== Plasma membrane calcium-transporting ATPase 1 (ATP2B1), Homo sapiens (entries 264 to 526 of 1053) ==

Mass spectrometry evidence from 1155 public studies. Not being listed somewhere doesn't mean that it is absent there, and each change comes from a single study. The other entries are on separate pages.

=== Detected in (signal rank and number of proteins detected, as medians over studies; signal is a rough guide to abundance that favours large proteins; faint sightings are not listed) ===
* A375 cells; no. 1600 of 6000 (11 studies, middle half 1300 to 2400)
* HEK293 Flp-In cells; no. 1900 of 8400 (1 study)
* 451Lu cells; no. 1300 of 4000 (1 study)
* Caco-2 cells (Homo sapiens with Severe acute respiratory syndrome coronavirus 2); no. 1500 of 5100 (4 studies, 1200 to 1700)
* MFM223 and MDA-MB-231 cells; no. 1700 of 6900 (1 study)
* SK-OV-3 cells; no. 1400 of 4400 (4 studies, 920 to 2400)
* tonsil; no. 1200 of 3600 (2 studies, 1200 to 1300)
* T24 cells; no. 1800 of 7700 (2 studies, 1300 to 2400)
* placental villi; no. 1200 of 3200 (1 study)
* articular chondrocytes; no. 1800 of 7200 (1 study)
* valve interstitial cells; no. 1800 of 7600 (1 study)
* A375R cells; no. 1600 of 5600 (1 study)
* cancer cell lines; no. 1700 of 6900 (2 studies, 910 to 2600)
* A673 cells; no. 1600 of 5900 (2 studies, 590 to 2600)
* CHME3 cells; no. 1300 of 3800 (1 study)
* bone marrow mesenchymal stromal cells; no. 1500 of 4800 (2 studies, 870 to 2000)
* SW48 cells; no. 1200 of 3400 (1 study)
* differentiated neurons; no. 1200 of 3200 (1 study)
* 1321N1 cells; no. 2200 of 11000 (1 study)
* colon goblet cells; no. 1700 of 6800 (1 study)
* skin tumor; no. 1700 of 6500 (1 study)
* HT-29 cells; no. 1800 of 7100 (6 studies, 720 to 2900)
* macrophages; no. 1300 of 3600 (2 studies, 730 to 1900)
* synovial fibroblasts; no. 1700 of 6000 (1 study)
* THP-1 macrophages; no. 1500 of 4800 (8 studies, middle half 1000 to 1700)
* NBL-S cells; no. 1400 of 3900 (1 study)
* osteoblasts; no. 1800 of 7100 (1 study)
* HaCaT cells; no. 2000 of 8400 (3 studies, 1900 to 2500)
* anus; no. 1100 of 2600 (1 study)
* placenta barrier model; no. 1800 of 7000 (1 study)
* HCT116 cells; no. 1700 of 5700 (30 studies, middle half 1300 to 2200)
* HK-2 cells; no. 1500 of 4600 (2 studies, 1300 to 1600)
* placental villi (Homo sapiens with Zika virus); no. 1200 of 3200 (1 study)
* HFF cells infected with parasites (Toxoplasma gondii with Homo sapiens); no. 1400 of 4000 (1 study)
* low-grade serous ovarian carcinoma cell lines; no. 1600 of 5500 (1 study)
* fibroblastic foci; no. 1100 of 2700 (1 study)
* kidney tubules; no. 1600 of 5000 (1 study)
* H460 cells; no. 1500 of 4800 (2 studies, 890 to 2200)
* OVSAHO cells; no. 1600 of 5000 (1 study)
* HEK293T cells; no. 1700 of 5600 (40 studies, middle half 1400 to 2000)
* MCF-7 cells; no. 1600 of 4800 (26 studies, middle half 1100 to 2000)
* HFF-1 cells (Homo sapiens with Monkeypox virus); no. 1300 of 3000 (1 study)
* VCaP cells; no. 1800 of 6300 (2 studies, 1100 to 2500)
* enteroids; no. 1800 of 6300 (1 study)
* ascending colon; no. 1100 of 2300 (1 study)
* seminal vesicle; no. 990 of 1800 (1 study)
* induced hepatocytes; no. 1800 of 5900 (1 study)
* iPSC-derived macrophages; no. 1600 of 4500 (4 studies, 1100 to 1800)
* 1BR3-hTERT cells; no. 2000 of 7400 (1 study)
* SCC-25 cells; no. 1300 of 3300 (1 study)
* nasal mucosa; no. 1500 of 4000 (1 study)
* Calu-3 cells; no. 2000 of 7400 (2 studies, 1200 to 2900)
* transplanted colon organoids; no. 1600 of 4700 (1 study)
* 92-1 cells; no. 1300 of 2900 (1 study)
* olfactory neuroepithelial cells; no. 1300 of 2900 (1 study)
* bladder cancer cell lines; no. 1700 of 4900 (1 study)
* meninges; no. 1300 of 2800 (2 studies, 480 to 2000)
* HMC3 cells; no. 2200 of 8200 (1 study)
* brain microvascular endothelial cells; no. 1800 of 5300 (3 studies, 1700 to 1900)
* UPMD2 cells; no. 1400 of 3200 (1 study)
* HD-MB03 cells; no. 1600 of 4300 (2 studies, 1200 to 2000)
* jejunal mucosa; no. 2000 of 6400 (1 study)
* N/TERT keratinocytes; no. 1700 of 4700 (1 study)
* SCC13 cells; no. 1600 of 4400 (1 study)
* U251 cells; no. 1800 of 5400 (3 studies, 1500 to 2200)
* nasal epithelium ALI culture (Homo sapiens with Severe acute respiratory syndrome coronavirus 2); no. 1600 of 4300 (1 study)
* SF188 cells; no. 1300 of 2800 (1 study)
* induced pluripotent stem cells; no. 2100 of 7500 (16 studies, middle half 1600 to 2600)
* neural stem cell spheroids; no. 1300 of 2600 (1 study)
* intestinal organoid monolayers (Homo sapiens with microbial community); no. 2000 of 6300 (1 study)
* umbilical vein endothelial cells; no. 1900 of 5600 (4 studies, 1200 to 3300)
* T47D cells; no. 1700 of 4600 (6 studies, 1300 to 2800)
* BEAS-2B cells; no. 1800 of 5100 (2 studies, 1600 to 2000)
* intestinal epithelial cell monolayers; no. 1800 of 5500 (1 study)
* KCNR cells; no. 2300 of 8700 (1 study)
* EBC-1 cells; no. 1800 of 5000 (2 studies, 1300 to 2200)
* TEX cells; no. 2100 of 6800 (1 study)
* HSC-6 cells; no. 1400 of 3200 (1 study)
* HPNE cells; no. 1800 of 4900 (1 study)
* kidney organoids; no. 1600 of 3800 (2 studies, 1000 to 2100)
* pancreas; no. 2000 of 6200 (3 studies, 1900 to 3100)
* nasal epithelium ALI culture; no. 1700 of 4300 (1 study)
* EGI-1 cells; no. 1900 of 5800 (1 study)
* hCMEC/D3 cells; no. 1900 of 5500 (2 studies, 1800 to 1900)
* QBI-293 cells; no. 2100 of 7000 (1 study)
* cardiac organoids; no. 1900 of 5200 (2 studies, 1700 to 2000)
* glioblastoma cells; no. 1500 of 3600 (7 studies, 1100 to 2400)
* muscle-tendon tissue; no. 1400 of 3000 (1 study)
* H1299 cells; no. 2200 of 7500 (2 studies, 1700 to 2700)
* bone marrow mesenchymal stem cells; no. 1600 of 4000 (3 studies, 970 to 2400)
* AsPC-1 cells; no. 1600 of 4000 (3 studies, 1400 to 1900)
* NB4 cells; no. 2000 of 6000 (1 study)
* U2OS cells; no. 2100 of 6400 (15 studies, middle half 1700 to 2500)
* H226 cells; no. 1500 of 3100 (1 study)
* NIH:OVCAR-3 cells; no. 1800 of 4900 (1 study)
* lung adenocarcinoma cells; no. 2200 of 7100 (2 studies, 2100 to 2300)
* GAMG cells; no. 2200 of 7000 (2 studies, 1400 to 2900)
* HaCaT cells (Homo sapiens with Human alphaherpesvirus 1); no. 2000 of 5800 (1 study)
* astrocytes; no. 1800 of 4800 (2 studies, 1400 to 2200)
* patient-derived glioblastoma cells; no. 1700 of 4100 (1 study)
* tumor; no. 2100 of 6200 (1 study)
* spleen; no. 1500 of 3200 (1 study)
* OMM2.5 cells; no. 1500 of 3400 (1 study)
* neural stem cells; no. 2400 of 8400 (2 studies, 1500 to 3300)
* skeletal muscle; no. 1400 of 3000 (5 studies, 460 to 3500)
* Burkitt lymphoma tumor; no. 1800 of 4900 (1 study)
* placenta; no. 1300 of 2500 (1 study)
* iPSC-derived astrocytes; no. 2200 of 6800 (3 studies, 300 to 3000)
* keratinocytes; no. 1700 of 4300 (3 studies, 1200 to 2100)
* mesangial cells; no. 2200 of 6800 (1 study)
* H1975 cells; no. 1500 of 3000 (1 study)
* SK-HEP-1 cells; no. 1600 of 3600 (1 study)
* SW620 cells; no. 2200 of 6800 (3 studies, 1700 to 4100)
* RKO cells; no. 2100 of 5900 (7 studies, 150 to 3600)
* MAST109 cells; no. 2500 of 8700 (1 study)
* high-grade glioma; no. 1600 of 3500 (2 studies)
* hTERT-BJ-5ta fibroblasts; no. 1300 of 2300 (1 study)
* BE(2)-C cells; no. 2000 of 5400 (2 studies, 1800 to 2200)
* colon mucosa; no. 1800 of 4200 (3 studies, 1700 to 1800)
* metastatic pancreatic ductal adenocarcinoma tumor; no. 2300 of 7000 (1 study)
* BJ-5ta cells; no. 2200 of 6400 (1 study)
* NCI-H660 cells; no. 2700 of 9500 (1 study)
* HepAD38 cells; no. 1800 of 4400 (1 study)
* anterior lens capsule; no. 2000 of 5500 (1 study)
* liver sinusoidal endothelial cells; no. 2300 of 6800 (1 study)
* colon; no. 1800 of 4400 (7 studies, 380 to 2800)
* blood neutrophils; no. 1500 of 3100 (3 studies, 1300 to 2600)
* LS174T cells; no. 1900 of 4700 (2 studies, 1500 to 2300)
* glioblastoma stem cells; no. 1500 of 2900 (2 studies, 1400 to 1600)
* neuroblastoma cells; no. 1700 of 3800 (1 study)
* bronchial epithelial cells; no. 1700 of 3700 (1 study)
* mature monocyte-derived dendritic cells; no. 1700 of 3800 (1 study)
* T2 cells; no. 1900 of 4700 (1 study)
* A2780 cells; no. 2400 of 7300 (3 studies, 1500 to 2600)
* MCF7 and T47D cells; no. 2400 of 7400 (1 study)
* CHP-212 cells; no. 1200 of 1900 (1 study)
* HAP1 cells; no. 2400 of 7100 (9 studies, middle half 1600 to 2600)
* kidney; no. 1800 of 4200 (4 studies, 1400 to 2000)
* MDA-MB-468 cells; no. 2000 of 4800 (4 studies, 1200 to 2800)
* thoracic aorta; no. 2300 of 6800 (1 study)
* SK-N-BE(2) cells; no. 2100 of 5600 (1 study)
* ovarian tumor; no. 2400 of 7300 (3 studies)
* pancreatic cancer cells; no. 2300 of 6300 (3 studies, 1100 to 4000)
* epidermis; no. 1400 of 2400 (2 studies, 1300 to 1500)
* adipose-derived stem cells; no. 1600 of 3100 (1 study)
* lung; no. 1800 of 4000 (6 studies, 360 to 4000)
* SK-MEL-2 cells; no. 2600 of 8000 (1 study)
* SK-N-SH cells (Homo sapiens with Severe acute respiratory syndrome coronavirus 2); no. 2000 of 4600 (1 study)
* hTERT RPE-1 cells; no. 2400 of 7100 (3 studies, 1700 to 3100)
* NT2-D1 cells; no. 2000 of 4800 (1 study)
* podocytes; no. 1600 of 2900 (1 study)
* KURAMOCHI cells; no. 2100 of 5100 (1 study)
* Patu-T cells; no. 1500 of 2800 (1 study)
* cardiac fibroblasts; no. 1800 of 3900 (1 study)
* OMM2.3 cells; no. 1700 of 3300 (1 study)
* colon organoids; no. 2100 of 5400 (2 studies, 1100 to 3200)
* SH-SY5Y cells; no. 2500 of 7500 (13 studies, middle half 2000 to 2700)
* T cells; no. 2100 of 5100 (3 studies, 1100 to 3000)
* hepatocytes; no. 2200 of 5200 (1 study)
* exocrine pancreas; no. 2300 of 5800 (2 studies, 1600 to 3000)
* melanoma; no. 2600 of 7400 (2 studies, 1400 to 3800)
* VL-17A cells; no. 2300 of 6100 (1 study)
* LPS141 cells; no. 2700 of 8200 (1 study)
* colorectal cancer organoids; no. 2400 of 6200 (3 studies, 1500 to 2400)
* monocyte-derived mature dendritic cells (Homo sapiens with Human alphaherpesvirus 1); no. 1900 of 3900 (1 study)
* thyroid; no. 1300 of 1900 (1 study)
* exocrine pancreas parenchyma; no. 2300 of 5900 (1 study)
* iPSC-derived retinal pigment epithelium; no. 2600 of 7600 (1 study)
* JeKo-1 cells; no. 2300 of 5500 (1 study)
* neural progenitor cells; no. 2600 of 7500 (2 studies, 2100 to 3200)
* mature monocyte-derived dendritic cells (Homo sapiens with human herpesvirus 1); no. 1900 of 3800 (1 study)
* bone marrow mesenchymal progenitor cells; no. 1800 of 3500 (1 study)
* WI-38 cells; no. 1500 of 2500 (1 study)
* testis; no. 1900 of 3900 (2 studies, 700 to 3100)
* SK-N-BE(2) cells (Homo sapiens with Human alphaherpesvirus 3); no. 2300 of 5600 (1 study)
* ovarian clear cell carcinoma cells; no. 2400 of 6100 (1 study)
* UMRC-2 cells; no. 1500 of 2400 (1 study)
* NLF cells; no. 1800 of 3600 (1 study)
* SK-BR-3 cells; no. 2300 of 5600 (1 study)
* cholangiocytes; no. 2700 of 7500 (1 study)
* cytotrophoblast progenitor cells; no. 1700 of 2900 (1 study)
* patient-derived tumoroids; no. 2500 of 6600 (1 study)
* soleus muscle; no. 2100 of 4700 (2 studies, 1500 to 2800)
* trophectoderm stem cells; no. 1700 of 3000 (1 study)
* cardiac endothelial cells; no. 2900 of 8400 (1 study)
* cultured breast cell line; no. 2600 of 6900 (1 study)
* LGG275 astrocytoma cells; no. 2300 of 5300 (1 study)
* bile duct; no. 2100 of 4600 (1 study)
* monocyte-derived mature dendritic cells; no. 2000 of 3900 (1 study)
* foreskin fibroblasts; no. 1700 of 3000 (3 studies, 300 to 1800)
* HPAF-II cells; no. 2000 of 3800 (2 studies, 1800 to 2100)
* RPE1 cells; no. 2300 of 5100 (2 studies, 1600 to 3000)
* HEK293A cells; no. 2100 of 4400 (1 study)
* honeycomb cyst airway; no. 1900 of 3500 (1 study)
* osteosarcoma cells; no. 2700 of 7100 (1 study)
* granulosa cells; no. 2300 of 5200 (2 studies, 2000 to 2600)
* intermediate monocytes; no. 2100 of 4100 (1 study)
* trophoblast stem cells; no. 2100 of 4400 (1 study)
* neuroepithelial stem cells; no. 1800 of 3200 (1 study)
* OV81.2 cells; no. 2700 of 7200 (1 study)
* D283 Med cells; no. 3200 of 9600 (1 study)
* K562 cells; no. 2700 of 6900 (18 studies, middle half 2000 to 3200)
* Capan-2 cells; no. 2300 of 4900 (1 study)
* SaOS-2 cells; no. 2400 of 5400 (2 studies, 1100 to 3600)
* pluripotent stem cells; no. 2500 of 5600 (1 study)
* colorectal adenoma; no. 2400 of 5200 (2 studies, 2300 to 2500)
* chronic lymphocytic leukemia cells; no. 2000 of 3600 (2 studies, 1500 to 2500)
* A431 cells; no. 3000 of 8000 (2 studies, 2600 to 3300)
* monocyte-derived mature dendritic cells (Homo sapiens with Human alphaherpesvirus 2); no. 2100 of 3900 (1 study)
* SNU-C5 cells (Homo sapiens with Escherichia coli); no. 3200 of 9100 (1 study)
* pluripotent stem cell-derived neurons; no. 2100 of 4100 (1 study)
* C3A cells; no. 2000 of 3400 (1 study)
* pancreatic stellate cells; no. 2200 of 4200 (1 study)
* MNT-1 cells; no. 2600 of 5800 (2 studies, 1700 to 3400)
* NCI-H2030 cells; no. 2700 of 6500 (2 studies, 2400 to 3000)
* ReN-derived astrocytes; no. 1600 of 2300 (1 study)
* LUHMES cells; no. 2300 of 4700 (2 studies, 1600 to 3000)
* epithelial cells; no. 1800 of 2900 (1 study)
* prostate cancer organoids; no. 2900 of 7100 (1 study)
* HCT-15 cells; no. 2600 of 5900 (2 studies, 2500 to 2800)
* embryonic stem cells; no. 2900 of 7200 (5 studies, 2100 to 4500)
* breast tumor; no. 2400 of 4900 (3 studies, 2400 to 3000)
* aortic endothelial cells; no. 2700 of 6100 (2 studies, 2000 to 3500)
* SK-MEL-28 cells; no. 3600 of 11000 (1 study)
* TIG-3 cells; no. 2800 of 6700 (1 study)
* liver endothelial cells; no. 3200 of 8400 (1 study)
* HUVEC; no. 3200 of 8500 (3 studies, 2700 to 3800)
* SNU-C5 cells; no. 3100 of 8000 (1 study)
* SW480 cells; no. 3000 of 7400 (6 studies, 1400 to 4300)
* lung tumor; no. 2600 of 5700 (4 studies, 1100 to 4200)
* microglia; no. 3000 of 7200 (1 study)
* frontal lobe; no. 1900 of 2900 (1 study)
* SKOV3-IP1 cells; no. 2800 of 6300 (1 study)
* MelJuSo cells; no. 2900 of 6700 (1 study)
* monocytes; no. 2300 of 3900 (1 study)
* A-498 cells; no. 3100 of 7400 (1 study)
* mature monocyte-derived dendritic cells (Homo sapiens with human herpesvirus 2); no. 2200 of 3800 (1 study)
* DAOY cells; no. 3000 of 7000 (1 study)
* OE33 cells; no. 2700 of 5500 (1 study)
* jejunal enteroids; no. 3000 of 6700 (1 study)
* HL-60 cells; no. 2800 of 5500 (4 studies, 2200 to 3700)
* Ramos cells; no. 3000 of 6600 (3 studies, 2300 to 4100)
* Kasumi-1 cells; no. 2700 of 5200 (2 studies, 1700 to 3700)
* dermal microvascular endothelial cells; no. 3000 of 6500 (1 study)
* pancreatic stroma; no. 2700 of 5300 (1 study)
* IMR-90 cells; no. 3200 of 7500 (1 study)
* stem cell-derived cardiomyocyte aggregates; no. 2300 of 4000 (1 study)
* C-28/I2 cells; no. 2300 of 3800 (1 study)
* skull; no. 2700 of 5100 (1 study)
* MV4-11 cells; no. 3000 of 6300 (4 studies, 2400 to 3500)
* breast; no. 3100 of 6600 (2 studies, 2800 to 3300)
* organotypic epidermis; no. 3100 of 6700 (1 study)
* MOLM-13 cells; no. 3300 of 7600 (2 studies, 2700 to 4000)
* iPSC-derived dopaminergic neurons; no. 3600 of 8800 (1 study)
* BLM cells; no. 3400 of 7700 (1 study)
* prostate tumor orthograft (Homo sapiens with Mus musculus); no. 2100 of 3100 (1 study)
* diffuse intrinsic pontine glioma cells; no. 2400 of 3800 (1 study)
* aortic valve; no. 2400 of 3800 (1 study)
* ML-2 cells; no. 3000 of 5800 (1 study)
* iPS cells; no. 2600 of 4300 (3 studies, 2100 to 3100)
* pancreatic tumor; no. 3500 of 8200 (2 studies, 3200 to 3800)
* SW1990 cells; no. 3300 of 7000 (1 study)
* ovarian carcinoma; no. 2600 of 4400 (1 study)